== Zwint, Outer kinetochore KNL1 complex subunit ZWINT, Rattus norvegicus ==

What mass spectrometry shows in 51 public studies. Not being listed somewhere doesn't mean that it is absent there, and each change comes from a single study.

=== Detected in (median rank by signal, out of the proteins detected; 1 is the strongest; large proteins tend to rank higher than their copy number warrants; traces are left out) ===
• medial prefrontal cortex: rank 520 of 4500 (1 study)
• lateral septum: rank 740 of 3800 (1 study)
• PC12 cells: rank 740 of 3600 (3 studies, 570 to 1200)
• cultured neuronal cells: rank 1100 of 6300 (1 study)
• neurointermediate lobe of pituitary: rank 1200 of 7400 (2 studies, 1000 to 1400)
• cortical neurons: rank 960 of 4700 (1 study)
• INS-1 832/13 cells: rank 830 of 3200 (1 study)
• oligodendrocyte precursor cells: rank 990 of 3400 (1 study)
• frontal cortex: rank 1400 of 5800 (2 studies, 1100 to 1700)
• medial amygdala: rank 1200 of 4500 (1 study)
• INS-1E cells: rank 1500 of 6300 (2 studies, 1100 to 2000)
• cerebral cortex: rank 1200 of 3900 (1 study)
• hippocampus: rank 1300 of 4400 (9 studies, middle half 1300 to 1800)
• primitive heart tube: rank 1700 of 7100 (1 study)
• spinal cord: rank 1600 of 5500 (4 studies, 1200 to 2100)
• heart primordium: rank 1900 of 7200 (1 study)
• neocortex: rank 1300 of 3300 (1 study)
• spermatocytes: rank 1500 of 4300 (1 study)
• visual cortex: rank 1000 of 1900 (1 study)
• spinal dorsal horn: rank 990 of 1700 (1 study)
• spleen: rank 1300 of 2600 (1 study)
• cerebellum molecular layer: rank 1800 of 5100 (1 study)
• spermatids: rank 1600 of 4200 (1 study)
• R28 cells: rank 1600 of 4200 (1 study)
• INS-1 cells: rank 1900 of 5000 (1 study)
• kidney: rank 1400 of 2900 (3 studies, 1400 to 3000)
• nucleus accumbens: rank 2200 of 5900 (2 studies, 850 to 3500)
• cerebellar white matter: rank 2000 of 4900 (1 study)
• cardiomyocytes: rank 2100 of 4700 (2 studies, 2000 to 2300)
• brain: rank 1800 of 3300 (7 studies, 1100 to 2100)
• testis: rank 1700 of 2900 (3 studies, 1400 to 3900)
• NR8383 cells: rank 3600 of 6000 (1 study)
• bone marrow mesenchymal stromal cells: rank 4600 of 7300 (1 study)

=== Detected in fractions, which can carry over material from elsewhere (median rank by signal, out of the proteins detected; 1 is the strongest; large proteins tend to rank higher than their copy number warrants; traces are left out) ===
• INS-1E cells, cytoplasm: rank 1100 of 6800 (1 study)
• frontal cortex, synaptosomes: rank 1600 of 6700 (1 study)

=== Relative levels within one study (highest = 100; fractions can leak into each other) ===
• liver 100, brain 90, testis 57, kidney 56, down to lung 33
• fractions of INS-1E cells: cytoplasm 100, whole 34, nucleus 12, membranes 8

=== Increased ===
• neonatal rat ventricular myocytes in culture | Tbx18 transduction vs GFP transduction | 1.4× (n=5)

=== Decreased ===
• spinal cord of adult Sprague-Dawley rats | cryoapplication spinal cord injury site vs intact (15 h) | 2× (n=2)

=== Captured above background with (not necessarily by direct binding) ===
• anti-FLAG pull-downs from rat INS-1E cells transfected with Flag-TSC22D1 or empty Flag vector vs anti-FLAG pull-downs from rat INS-1E cells transfected with empty Flag vector | Flag-TSC22D1 pull-down vs Flag vector control, both at 2 mM glucose | 9.4× (n=3)
• anti-FLAG pull-downs from rat INS-1E cells transfected with Flag-TSC22D1 or empty Flag vector | Flag-TSC22D1 pull-down vs Flag vector control, both at 20 mM glucose | 3.8× (n=3)

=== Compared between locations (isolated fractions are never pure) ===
• Rattus norvegicus INS-1E cells | cytoplasm vs total lysate | 1.9× higher (n=3)
• Rattus norvegicus INS-1E cells | membrane fraction vs total lysate | 4.7× lower (n=3)
• Rattus norvegicus INS-1E cells | nucleus vs total lysate | 3× lower (n=3)